Title: Macaca mulatta Microtubule associated protein 1A (EGK_17426)

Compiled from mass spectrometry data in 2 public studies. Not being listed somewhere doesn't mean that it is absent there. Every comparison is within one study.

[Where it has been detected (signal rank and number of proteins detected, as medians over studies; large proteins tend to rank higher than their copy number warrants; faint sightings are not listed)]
hippocampus — rank 180 of 5800 (1 study)
superior temporal gyrus — rank 210 of 6000 (1 study)
supramarginal gyrus — rank 230 of 6200 (1 study)
frontal pole — rank 240 of 6000 (1 study)
hypothalamus — rank 250 of 6100 (1 study)
pituitary gland — rank 1100 of 7200 (1 study)
fallopian tube — rank 1800 of 6400 (1 study)

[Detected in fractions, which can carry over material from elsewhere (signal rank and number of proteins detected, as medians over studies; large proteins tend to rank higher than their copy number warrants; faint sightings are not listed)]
prefrontal cortex, heat-stable fraction — rank 2 of 1200 (1 study)